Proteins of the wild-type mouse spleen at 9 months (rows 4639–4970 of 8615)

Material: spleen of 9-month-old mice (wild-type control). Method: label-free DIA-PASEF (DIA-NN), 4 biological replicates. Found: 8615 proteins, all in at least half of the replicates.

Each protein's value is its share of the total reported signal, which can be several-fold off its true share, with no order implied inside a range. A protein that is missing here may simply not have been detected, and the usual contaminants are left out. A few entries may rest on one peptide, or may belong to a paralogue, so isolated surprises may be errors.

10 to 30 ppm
{"symbol": "1810030O07Rik", "protein": "Uncharacterized protein"}
{"symbol": "Abcc9", "protein": "ATP-binding cassette sub-family C member 9"}
{"symbol": "Acaa1b", "protein": "3-ketoacyl-CoA thiolase B, peroxisomal"}
{"symbol": "Adap1", "protein": "ArfGAP with dual PH domains 1"}
{"symbol": "Adh4", "protein": "All-trans-retinol dehydrogenase [NAD(+)] ADH4"}
{"symbol": "Adhfe1", "protein": "Hydroxyacid-oxoacid transhydrogenase, mitochondrial"}
{"symbol": "Adipoq", "protein": "Adiponectin"}
{"symbol": "Adrm1", "protein": "Proteasomal ubiquitin receptor ADRM1"}
{"symbol": "Akap1", "protein": "A-kinase anchor protein 1, mitochondrial"}
{"symbol": "Aldh5a1", "protein": "Succinate-semialdehyde dehydrogenase, mitochondrial"}
{"symbol": "Aldoc", "protein": "Fructose-bisphosphate aldolase C"}
{"symbol": "Alg9", "protein": "Alpha-1,2-mannosyltransferase ALG9"}
{"symbol": "Alkbh3", "protein": "Alpha-ketoglutarate-dependent dioxygenase alkB homolog 3"}
{"symbol": "Alox15", "protein": "Polyunsaturated fatty acid lipoxygenase ALOX15"}
{"symbol": "Arhgap5", "protein": "Rho GTPase-activating protein 5"}
{"symbol": "Arhgef18", "protein": "Rho guanine nucleotide exchange factor 18"}
{"symbol": "Arih2", "protein": "E3 ubiquitin-protein ligase ARIH2"}
{"symbol": "Art3", "protein": "Ecto-ADP-ribosyltransferase 3"}
{"symbol": "Asgr1", "protein": "Asialoglycoprotein receptor 1"}
{"symbol": "Atxn3", "protein": "Ataxin-3"}
{"symbol": "Bacc1", "protein": "BPTF-associated chromatin complex component 1"}
{"symbol": "Bcas3", "protein": "BCAS3 microtubule associated cell migration factor"}
{"symbol": "Bltp3b", "protein": "Bridge-like lipid transfer protein family member 3B"}
{"symbol": "Brd8", "protein": "Bromodomain-containing protein 8"}
{"symbol": "Btla", "protein": "B- and T-lymphocyte attenuator"}
{"symbol": "Bud13", "protein": "BUD13 homolog"}
{"symbol": "C6", "protein": "Complement component C6"}
{"symbol": "C6EQG6", "protein": "ASL1/Ifi205 fusion protein"}
{"symbol": "C7", "protein": "Complement component C7"}
{"symbol": "C8a", "protein": "Complement component C8 alpha chain"}
{"symbol": "C8b", "protein": "Complement component C8 beta chain"}
{"symbol": "Casc3", "protein": "Protein CASC3"}
{"symbol": "Ccdc51", "protein": "Mitochondrial potassium channel"}
{"symbol": "Cd300lg", "protein": "CMRF35-like molecule 9"}
{"symbol": "Cd3e", "protein": "T-cell surface glycoprotein CD3 epsilon chain"}
{"symbol": "Cd3g", "protein": "T-cell surface glycoprotein CD3 gamma chain"}
{"symbol": "Cd5", "protein": "T-cell surface glycoprotein CD5"}
{"symbol": "Cd55", "protein": "Complement decay-accelerating factor, GPI-anchored"}
{"symbol": "Cdk17", "protein": "Cyclin-dependent kinase 17"}
{"symbol": "Cdk4", "protein": "Cyclin-dependent kinase 4"}
{"symbol": "Cdk7", "protein": "Cyclin-dependent kinase 7"}
{"symbol": "Chchd2", "protein": "Coiled-coil-helix-coiled-coil-helix domain-containing protein 2"}
{"symbol": "Chchd6", "protein": "MICOS complex subunit Mic25"}
{"symbol": "Chd1l", "protein": "Chromodomain-helicase-DNA-binding protein 1-like"}
{"symbol": "Chmp2a", "protein": "Charged multivesicular body protein 2a"}
{"symbol": "Chmp2b", "protein": "Charged multivesicular body protein 2b"}
{"symbol": "Clcn7", "protein": "H(+)/Cl(-) exchange transporter 7"}
{"symbol": "Clec4g", "protein": "C-type lectin domain family 4 member G"}
{"symbol": "Clip2", "protein": "CAP-Gly domain-containing linker protein 2"}
{"symbol": "Clptm1l", "protein": "Lipid scramblase CLPTM1L"}
{"symbol": "Cmc2", "protein": "COX assembly mitochondrial protein 2 homolog"}
{"symbol": "Col6a4", "protein": "Collagen alpha-4(VI) chain"}
{"symbol": "Ctdspl2", "protein": "CTD small phosphatase-like protein 2"}
{"symbol": "Ctsw", "protein": "Cathepsin W"}
{"symbol": "Cwf19l2", "protein": "CWF19-like protein 2"}
{"symbol": "Cyp1a2", "protein": "Cytochrome P450 1A2"}
{"symbol": "Cyp1b1", "protein": "Cytochrome P450 1B1"}
{"symbol": "Cyp2d9", "protein": "Cytochrome P450 2D9"}
{"symbol": "Cyp3a13", "protein": "Cytochrome P450 3A13"}
{"symbol": "Ddc", "protein": "Aromatic-L-amino-acid decarboxylase"}
{"symbol": "Ddhd1", "protein": "Phospholipase DDHD1"}
{"symbol": "Ddx20", "protein": "Probable ATP-dependent RNA helicase DDX20"}
{"symbol": "Ddx24", "protein": "ATP-dependent RNA helicase DDX24"}
{"symbol": "Ddx31", "protein": "ATP-dependent DNA helicase DDX31"}
{"symbol": "Ddx51", "protein": "ATP-dependent RNA helicase DDX51"}
{"symbol": "Ddx54", "protein": "ATP-dependent RNA helicase DDX54"}
{"symbol": "Degs1", "protein": "Sphingolipid delta(4)-desaturase DES1"}
{"symbol": "Dennd3", "protein": "DENN domain-containing protein 3"}
{"symbol": "Deptor", "protein": "DEP domain-containing mTOR-interacting protein"}
{"symbol": "Dffb", "protein": "DNA fragmentation factor subunit beta"}
{"symbol": "Dhcr7", "protein": "7-dehydrocholesterol reductase"}
{"symbol": "Dhrs3", "protein": "Short-chain dehydrogenase/reductase 3"}
{"symbol": "Dhx8", "protein": "ATP-dependent RNA helicase DHX8"}
{"symbol": "Diablo", "protein": "Diablo IAP-binding mitochondrial protein"}
{"symbol": "Dmac2l", "protein": "ATP synthase subunit s, mitochondrial"}
{"symbol": "Dmap1", "protein": "DNA methyltransferase 1-associated protein 1"}
{"symbol": "Dmxl1", "protein": "DmX-like protein 1"}
{"symbol": "Dnaja4", "protein": "DnaJ homolog subfamily A member 4"}
{"symbol": "Dnajb12", "protein": "DnaJ homolog subfamily B member 12"}
{"symbol": "Dpy19l1", "protein": "Protein C-mannosyl-transferase DPY19L1"}
{"symbol": "Dyrk1a", "protein": "Dual specificity tyrosine-phosphorylation-regulated kinase 1A"}
{"symbol": "Ebp", "protein": "3-beta-hydroxysteroid-Delta(8),Delta(7)-isomerase"}
{"symbol": "Echdc2", "protein": "Enoyl-CoA hydratase domain-containing protein 2, mitochondrial"}
{"symbol": "Eef1akmt1", "protein": "EEF1A lysine methyltransferase 1"}
{"symbol": "Emc4", "protein": "ER membrane protein complex subunit 4"}
{"symbol": "Epm2aip1", "protein": "EPM2A-interacting protein 1"}
{"symbol": "Ercc6l", "protein": "DNA excision repair protein ERCC-6-like"}
{"symbol": "Ergic3", "protein": "Endoplasmic reticulum-Golgi intermediate compartment protein 3"}
{"symbol": "Exoc6b", "protein": "Exocyst complex component 6B"}
{"symbol": "F12", "protein": "Coagulation factor XII"}
{"symbol": "Fadd", "protein": "FAS-associated death domain protein"}
{"symbol": "Fads1", "protein": "Acyl-CoA (8-3)-desaturase"}
{"symbol": "Fblim1", "protein": "Filamin-binding LIM protein 1"}
{"symbol": "Fbln1", "protein": "Fibulin-1"}
{"symbol": "Fbxo6", "protein": "F-box only protein 6"}
{"symbol": "Fbxo7", "protein": "F-box only protein 7"}
{"symbol": "Fcgr4", "protein": "Low affinity immunoglobulin gamma Fc region receptor III-A"}
{"symbol": "Fdx2", "protein": "Ferredoxin-2, mitochondrial"}
{"symbol": "Fgl2", "protein": "Fibroleukin"}
{"symbol": "Fndc3b", "protein": "Fibronectin type III domain-containing protein 3B"}
{"symbol": "Foxk1", "protein": "Forkhead box protein K1"}
{"symbol": "Foxo1", "protein": "Forkhead box protein O1"}
{"symbol": "Fry", "protein": "Protein furry homolog"}
{"symbol": "Fyn", "protein": "Tyrosine-protein kinase Fyn"}
{"symbol": "Gatb", "protein": "Glutamyl-tRNA(Gln) amidotransferase subunit B, mitochondrial"}
{"symbol": "Gatc", "protein": "Glutamyl-tRNA(Gln) amidotransferase subunit C, mitochondrial"}
{"symbol": "Gchfr", "protein": "GTP cyclohydrolase 1 feedback regulatory protein"}
{"symbol": "Gdpgp1", "protein": "GDP-D-glucose phosphorylase 1"}
{"symbol": "Gemin4", "protein": "Gem-associated protein 4"}
{"symbol": "Gja1", "protein": "Gap junction alpha-1 protein"}
{"symbol": "Glipr2", "protein": "Golgi-associated plant pathogenesis-related protein 1"}
{"symbol": "Glrx5", "protein": "Glutaredoxin-related protein 5, mitochondrial"}
{"symbol": "Gnaz", "protein": "Guanine nucleotide-binding protein G(z) subunit alpha"}
{"symbol": "Gng12", "protein": "Guanine nucleotide-binding protein G(I)/G(S)/G(O) subunit gamma-12"}
{"symbol": "Gpatch11", "protein": "G patch domain-containing protein 11"}
{"symbol": "Gpt", "protein": "Alanine aminotransferase 1"}
{"symbol": "Grwd1", "protein": "Glutamate-rich WD repeat-containing protein 1"}
{"symbol": "Gstm6", "protein": "Glutathione S-transferase Mu 6"}
{"symbol": "Gtf3c3", "protein": "General transcription factor IIIC, polypeptide 3"}
{"symbol": "Guf1", "protein": "Translation factor Guf1, mitochondrial"}
{"symbol": "Hells", "protein": "Lymphocyte-specific helicase"}
{"symbol": "Hint3", "protein": "Adenosine 5'-monophosphoramidase HINT3"}
{"symbol": "Hspb7", "protein": "Heat shock protein beta-7"}
{"symbol": "Hvcn1", "protein": "Voltage-gated hydrogen channel 1"}
{"symbol": "Iba57", "protein": "Iron-sulfur cluster assembly factor IBA57, mitochondrial"}
{"symbol": "Igfals", "protein": "Insulin-like growth factor-binding protein complex acid labile subunit"}
{"symbol": "Ighv3-5", "protein": "Immunoglobulin heavy variable 3-5"}
{"symbol": "Ighv4-1", "protein": "Immunoglobulin heavy variable 4-1"}
{"symbol": "Igkv5-48", "protein": "Immunoglobulin kappa variable 5-48"}
{"symbol": "Il1rap", "protein": "Interleukin-1 receptor accessory protein"}
{"symbol": "Impact", "protein": "Protein IMPACT"}
{"symbol": "Inpp4b", "protein": "Type II inositol 3,4-bisphosphate 4-phosphatase"}
{"symbol": "Inpp5k", "protein": "Inositol polyphosphate 5-phosphatase K"}
{"symbol": "Insr", "protein": "Insulin receptor"}
{"symbol": "Ints11", "protein": "Integrator complex subunit 11"}
{"symbol": "Ints4", "protein": "Integrator complex subunit 4"}
{"symbol": "Ints9", "protein": "Integrator complex subunit 9"}
{"symbol": "Irag2", "protein": "Inositol 1,4,5-triphosphate receptor associated 2"}
{"symbol": "Jagn1", "protein": "Protein jagunal homolog 1"}
{"symbol": "Kel", "protein": "Kell blood group glycoprotein homolog"}
{"symbol": "Khk", "protein": "Ketohexokinase"}
{"symbol": "Klc2", "protein": "Kinesin light chain 2"}
{"symbol": "Kntc1", "protein": "Kinetochore-associated protein 1"}
{"symbol": "Krr1", "protein": "KRR1 small subunit processome component homolog"}
{"symbol": "Lcat", "protein": "Phosphatidylcholine-sterol acyltransferase"}
{"symbol": "Lman2l", "protein": "VIP36-like protein"}
{"symbol": "Lpgat1", "protein": "Acyl-CoA:lysophosphatidylglycerol acyltransferase 1"}
{"symbol": "Lrch3", "protein": "DISP complex protein LRCH3"}
{"symbol": "Lrg1", "protein": "Leucine-rich HEV glycoprotein"}
{"symbol": "Lsg1", "protein": "Large subunit GTPase 1 homolog"}
{"symbol": "Lztfl1", "protein": "Leucine zipper transcription factor-like protein 1"}
{"symbol": "Malt1", "protein": "Mucosa-associated lymphoid tissue lymphoma translocation protein 1 homolog"}
{"symbol": "Man1a2", "protein": "Mannosyl-oligosaccharide 1,2-alpha-mannosidase IB"}
{"symbol": "Man1b1", "protein": "Endoplasmic reticulum mannosyl-oligosaccharide 1,2-alpha-mannosidase"}
{"symbol": "Marchf5", "protein": "E3 ubiquitin-protein ligase MARCHF5"}
{"symbol": "Mars2", "protein": "Methionine--tRNA ligase, mitochondrial"}
{"symbol": "Mcat", "protein": "Malonyl-CoA-acyl carrier protein transacylase, mitochondrial"}
{"symbol": "Mcemp1", "protein": "Mast cell-expressed membrane protein 1"}
{"symbol": "Mcpt3", "protein": "Mast cell protease 3"}
{"symbol": "Meaf6", "protein": "Chromatin modification-related protein MEAF6"}
{"symbol": "Mettl16", "protein": "RNA N(6)-adenosine-methyltransferase METTL16"}
{"symbol": "Mettl3", "protein": "N(6)-adenosine-methyltransferase catalytic subunit METTL3"}
{"symbol": "Micos13", "protein": "MICOS complex subunit MIC13"}
{"symbol": "Mknk1", "protein": "MAP kinase-interacting serine/threonine-protein kinase 1"}
{"symbol": "Mrpl11", "protein": "Large ribosomal subunit protein uL11m"}
{"symbol": "Mrpl18", "protein": "Large ribosomal subunit protein uL18m"}
{"symbol": "Mrpl49", "protein": "Large ribosomal subunit protein mL49"}
{"symbol": "Mrpl53", "protein": "Large ribosomal subunit protein mL53"}
{"symbol": "Mrps16", "protein": "Small ribosomal subunit protein bS16m"}
{"symbol": "Mrps28", "protein": "Small ribosomal subunit protein bS1m"}
{"symbol": "Msrb2", "protein": "Methionine-R-sulfoxide reductase B2, mitochondrial"}
{"symbol": "Mta3", "protein": "Metastasis-associated protein MTA3"}
{"symbol": "Mtnd5", "protein": "NADH-ubiquinone oxidoreductase chain 5"}
{"symbol": "Mup2", "protein": "Major urinary protein 2"}
{"symbol": "Myl10", "protein": "Myosin, light chain 10, regulatory"}
{"symbol": "Myo9a", "protein": "Unconventional myosin-IXa"}
{"symbol": "Ncam1", "protein": "Neural cell adhesion molecule 1"}
{"symbol": "Ncoa3", "protein": "Nuclear receptor coactivator 3"}
{"symbol": "Ndufa3", "protein": "NADH dehydrogenase [ubiquinone] 1 alpha subcomplex subunit 3"}
{"symbol": "Ndufaf5", "protein": "Arginine-hydroxylase NDUFAF5, mitochondrial"}
{"symbol": "Ndufb2", "protein": "NADH dehydrogenase [ubiquinone] 1 beta subcomplex subunit 2, mitochondrial"}
{"symbol": "Neu1", "protein": "Sialidase-1"}
{"symbol": "Nfatc1", "protein": "Nuclear factor of activated T-cells, cytoplasmic 1"}
{"symbol": "Nfyb", "protein": "Nuclear transcription factor Y subunit beta"}
{"symbol": "Nfyc", "protein": "Nuclear transcription factor Y subunit gamma"}
{"symbol": "Nip7", "protein": "60S ribosome subunit biogenesis protein NIP7 homolog"}
{"symbol": "Nle1", "protein": "Notchless protein homolog 1"}
{"symbol": "Nol10", "protein": "Nucleolar protein 10"}
{"symbol": "Nol6", "protein": "Nucleolar protein 6"}
{"symbol": "Nr5a1", "protein": "Steroidogenic factor 1"}
{"symbol": "Nras", "protein": "GTPase NRas"}
{"symbol": "Nrbf2", "protein": "Nuclear receptor-binding factor 2"}
{"symbol": "Nt5dc2", "protein": "5'-nucleotidase domain containing 2"}
{"symbol": "Ntpcr", "protein": "Cancer-related nucleoside-triphosphatase homolog"}
{"symbol": "Nubpl", "protein": "Iron-sulfur cluster transfer protein NUBPL"}
{"symbol": "Nudt4", "protein": "Diphosphoinositol polyphosphate phosphohydrolase 2"}
{"symbol": "Oas3", "protein": "2'-5'-oligoadenylate synthase 3"}
{"symbol": "Osbpl1a", "protein": "Oxysterol-binding protein-related protein 1"}
{"symbol": "Pacsin3", "protein": "Protein kinase C and casein kinase II substrate protein 3"}
{"symbol": "Papln", "protein": "Papilin"}
{"symbol": "Pcyox1l", "protein": "Prenylcysteine oxidase 1-like"}
{"symbol": "Pdp2", "protein": "[Pyruvate dehydrogenase [acetyl-transferring]]-phosphatase 2, mitochondrial"}
{"symbol": "Pex16", "protein": "Peroxisomal membrane protein PEX16"}
{"symbol": "Pex39", "protein": "Peroxisomal biogenesis factor 39"}
{"symbol": "Pfkfb4", "protein": "6-phosphofructo-2-kinase/fructose-2,6-bisphosphatase 4"}
{"symbol": "Phf6", "protein": "PHD finger protein 6"}
{"symbol": "Phkg2", "protein": "Phosphorylase b kinase gamma catalytic chain, liver/testis isoform"}
{"symbol": "Phyh", "protein": "Phytanoyl-CoA dioxygenase, peroxisomal"}
{"symbol": "Pigt", "protein": "GPI-anchor transamidase component PIGT"}
{"symbol": "Pik3cg", "protein": "Phosphatidylinositol 4,5-bisphosphate 3-kinase catalytic subunit gamma isoform"}
{"symbol": "Pir", "protein": "Pirin"}
{"symbol": "Pla2g4c", "protein": "Cytosolic phospholipase A2 gamma"}
{"symbol": "Plekha5", "protein": "Pleckstrin homology domain containing, family A member 5"}
{"symbol": "Plekhf1", "protein": "Pleckstrin homology domain-containing family F member 1"}
{"symbol": "Plxna1", "protein": "Plexin-A1"}
{"symbol": "Pola1", "protein": "DNA polymerase alpha catalytic subunit"}
{"symbol": "Pole3", "protein": "DNA polymerase epsilon subunit 3"}
{"symbol": "Polr1c", "protein": "DNA-directed RNA polymerases I and III subunit RPAC1"}
{"symbol": "Polr2d", "protein": "DNA-directed RNA polymerase II subunit RPB4"}
{"symbol": "Polr2g", "protein": "DNA-directed RNA polymerase II subunit RPB7"}
{"symbol": "Polr2i", "protein": "DNA-directed RNA polymerase II subunit RPB9"}
{"symbol": "Polr2m", "protein": "DNA-directed RNA polymerase II subunit GRINL1A"}
{"symbol": "Ppfibp2", "protein": "Liprin-beta-2"}
{"symbol": "Ppt2", "protein": "Lysosomal thioesterase PPT2"}
{"symbol": "Pptc7", "protein": "Protein phosphatase PTC7 homolog"}
{"symbol": "Prim2", "protein": "DNA primase large subunit"}
{"symbol": "Prkaa2", "protein": "5'-AMP-activated protein kinase catalytic subunit alpha-2"}
{"symbol": "Proc", "protein": "Vitamin K-dependent protein C"}
{"symbol": "Procr", "protein": "Endothelial protein C receptor"}
{"symbol": "Psmg3", "protein": "Proteasome assembly chaperone 3"}
{"symbol": "Ptrh2", "protein": "Peptidyl-tRNA hydrolase 2, mitochondrial"}
{"symbol": "Q8VE95", "protein": "UPF0598 protein C8orf82 homolog"}
{"symbol": "Rapgef1", "protein": "CRK SH3-binding GNRP"}
{"symbol": "Rassf5", "protein": "Ras association domain-containing protein 5"}
{"symbol": "Rbm5", "protein": "RNA-binding protein 5"}
{"symbol": "Rbpms2", "protein": "RNA-binding protein with multiple splicing 2"}
{"symbol": "Rdh10", "protein": "Retinol dehydrogenase 10"}
{"symbol": "Rfx5", "protein": "DNA-binding protein Rfx5"}
{"symbol": "Rgs3", "protein": "Regulator of G-protein signaling 3"}
{"symbol": "Ripor1", "protein": "Rho family-interacting cell polarization regulator 1"}
{"symbol": "Rps6kb2", "protein": "Ribosomal protein S6 kinase beta-2"}
{"symbol": "Rrp7a", "protein": "Ribosomal RNA-processing protein 7 homolog A"}
{"symbol": "Rsf1", "protein": "Remodeling and spacing factor 1"}
{"symbol": "Scd1", "protein": "Acyl-CoA desaturase 1"}
{"symbol": "Sco2", "protein": "Protein SCO2 homolog, mitochondrial"}
{"symbol": "Sdad1", "protein": "Protein SDA1 homolog"}
{"symbol": "Serpinb2", "protein": "Plasminogen activator inhibitor 2, macrophage"}
{"symbol": "Serpinf1", "protein": "Pigment epithelium-derived factor"}
{"symbol": "Setd1a", "protein": "Histone-lysine N-methyltransferase SETD1A"}
{"symbol": "Sgcb", "protein": "Beta-sarcoglycan"}
{"symbol": "Sigirr", "protein": "Single Ig IL-1-related receptor"}
{"symbol": "Slc25a46", "protein": "Mitochondrial outer membrane protein SLC25A46"}
{"symbol": "Slc25a51", "protein": "Mitochondrial nicotinamide adenine dinucleotide transporter SLC25A51"}
{"symbol": "Slc30a7", "protein": "Zinc transporter 7"}
{"symbol": "Slc43a1", "protein": "Large neutral amino acids transporter small subunit 3"}
{"symbol": "Slco2b1", "protein": "Solute carrier organic anion transporter family member 2B1"}
{"symbol": "Smap", "protein": "Small acidic protein"}
{"symbol": "Smim20", "protein": "Small integral membrane protein 20"}
{"symbol": "Soat1", "protein": "Sterol O-acyltransferase 1"}
{"symbol": "Sos1", "protein": "Son of sevenless homolog 1"}
{"symbol": "Sp3", "protein": "Transcription factor Sp3"}
{"symbol": "Sphk2", "protein": "Sphingosine kinase 2"}
{"symbol": "Spout1", "protein": "28S rRNA (uridine-N(3))-methyltransferase"}
{"symbol": "Srr", "protein": "Serine racemase"}
{"symbol": "Ssh3", "protein": "Protein phosphatase Slingshot homolog 3"}
{"symbol": "Stam2", "protein": "Signal transducing adapter molecule 2"}
{"symbol": "Stat4", "protein": "Signal transducer and activator of transcription 4"}
{"symbol": "Steap4", "protein": "Metalloreductase STEAP4"}
{"symbol": "Stx5", "protein": "Syntaxin-5"}
{"symbol": "Sumf2", "protein": "Inactive C-alpha-formylglycine-generating enzyme 2"}
{"symbol": "Sumo3", "protein": "Small ubiquitin-related modifier 3"}
{"symbol": "Surf1", "protein": "Surfeit locus protein 1"}
{"symbol": "Suz12", "protein": "Polycomb protein Suz12"}
{"symbol": "Syne3", "protein": "Nesprin-3"}
{"symbol": "Synpo2l", "protein": "Synaptopodin 2-like protein"}
{"symbol": "Taf5", "protein": "Transcription initiation factor TFIID subunit 5"}
{"symbol": "Taf6", "protein": "Transcription initiation factor TFIID subunit 6"}
{"symbol": "Taok1", "protein": "Serine/threonine-protein kinase TAO1"}
{"symbol": "Tbl1x", "protein": "F-box-like/WD repeat-containing protein TBL1X"}
{"symbol": "Terf2ip", "protein": "Telomeric repeat-binding factor 2-interacting protein 1"}
{"symbol": "Tes", "protein": "Testin"}
{"symbol": "Thada", "protein": "tRNA (32-2'-O)-methyltransferase regulator THADA"}
{"symbol": "Tia1", "protein": "Cytotoxic granule associated RNA binding protein TIA1"}
{"symbol": "Tma16", "protein": "Translation machinery-associated protein 16"}
{"symbol": "Tmbim6", "protein": "Bax inhibitor 1"}
{"symbol": "Tmcc2", "protein": "Transmembrane and coiled-coil domains protein 2"}
{"symbol": "Tmed3", "protein": "Transmembrane emp24 domain-containing protein 3"}
{"symbol": "Tmem123", "protein": "Porimin"}
{"symbol": "Tmem126a", "protein": "Transmembrane protein 126A"}
{"symbol": "Tmem243", "protein": "Transmembrane protein 243, mitochondrial"}
{"symbol": "Tnc", "protein": "Tenascin"}
{"symbol": "Tnip1", "protein": "TNFAIP3-interacting protein 1"}
{"symbol": "Tprg1l", "protein": "Tumor protein p63-regulated gene 1-like protein"}
{"symbol": "Tprkb", "protein": "EKC/KEOPS complex subunit Tprkb"}
{"symbol": "Trim34a", "protein": "E3 ubiquitin-protein ligase TRIM34A"}
{"symbol": "Trip13", "protein": "Pachytene checkpoint protein 2 homolog"}
{"symbol": "Trmt1", "protein": "tRNA (guanine(26)-N(2))-dimethyltransferase"}
{"symbol": "Trmt6", "protein": "tRNA (adenine(58)-N(1))-methyltransferase non-catalytic subunit TRM6"}
{"symbol": "Ttc36", "protein": "Tetratricopeptide repeat protein 36"}
{"symbol": "Ttc4", "protein": "Tetratricopeptide repeat protein 4"}
{"symbol": "Ttf2", "protein": "Transcription termination factor 2"}
{"symbol": "Tubgcp2", "protein": "Gamma-tubulin complex component 2"}
{"symbol": "Ubash3a", "protein": "Ubiquitin-associated and SH3 domain-containing protein A"}
{"symbol": "Ube2b", "protein": "Ubiquitin-conjugating enzyme E2 B"}
{"symbol": "Ube2e2", "protein": "Ubiquitin-conjugating enzyme E2 E2"}
{"symbol": "Ube2g2", "protein": "Ubiquitin-conjugating enzyme E2 G2"}
{"symbol": "Ubr3", "protein": "E3 ubiquitin-protein ligase UBR3"}
{"symbol": "Ubxn4", "protein": "UBX domain-containing protein 4"}
{"symbol": "Ugt2b36", "protein": "UDP-glucuronosyltransferase"}
{"symbol": "Upb1", "protein": "Beta-ureidopropionase"}
{"symbol": "Uqcc2", "protein": "Ubiquinol-cytochrome c reductase complex assembly factor 2"}
{"symbol": "Uri1", "protein": "Unconventional prefoldin RPB5 interactor"}
{"symbol": "Usp48", "protein": "Ubiquitin carboxyl-terminal hydrolase 48"}
{"symbol": "Utp4", "protein": "U3 small nucleolar RNA-associated protein 4 homolog"}
{"symbol": "Vnn1", "protein": "Pantetheinase"}
{"symbol": "Vrk2", "protein": "Serine/threonine-protein kinase VRK2"}
{"symbol": "Wdr4", "protein": "tRNA (guanine-N(7)-)-methyltransferase non-catalytic subunit WDR4"}
{"symbol": "Wdr45", "protein": "WD repeat domain phosphoinositide-interacting protein 4"}
{"symbol": "Wdr46", "protein": "WD repeat-containing protein 46"}
{"symbol": "Wdr6", "protein": "tRNA (34-2'-O)-methyltransferase regulator WDR6"}
{"symbol": "Wfs1", "protein": "Wolframin"}
{"symbol": "Xrcc1", "protein": "DNA repair protein XRCC1"}
{"symbol": "Yeats4", "protein": "YEATS domain-containing protein 4"}
{"symbol": "Ythdc1", "protein": "YTH domain-containing protein 1"}
{"symbol": "Ythdc2", "protein": "3'-5' RNA helicase YTHDC2"}
{"symbol": "Zbtb20", "protein": "Zinc finger and BTB domain-containing protein 20"}
{"symbol": "Zdhhc5", "protein": "Palmitoyltransferase ZDHHC5"}
{"symbol": "Zeb2", "protein": "Zinc finger E-box-binding homeobox 2"}
{"symbol": "Zfpl1", "protein": "Zinc finger protein-like 1"}
{"symbol": "Zmiz2", "protein": "Zinc finger MIZ domain-containing protein 2"}
{"symbol": "Znf143", "protein": "Zinc finger protein 143"}
{"symbol": "Znrd2", "protein": "Protein ZNRD2"}